## Vstm2b – V-set and transmembrane domain-containing protein 2B in Mus musculus

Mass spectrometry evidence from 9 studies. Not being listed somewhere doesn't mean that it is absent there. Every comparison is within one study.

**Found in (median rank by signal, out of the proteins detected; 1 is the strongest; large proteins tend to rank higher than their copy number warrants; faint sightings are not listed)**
- cerebrospinal fluid [rank 380 of 1100 (7 studies, 340 to 520)]
- cerebral cortex [rank 4200 of 6300 (1 study)]

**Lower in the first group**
- CMTR1 conditional knockout (Emx1-Cre) vs wild type [hippocampus of 10-week-old male mice]: 1.7x (n=4)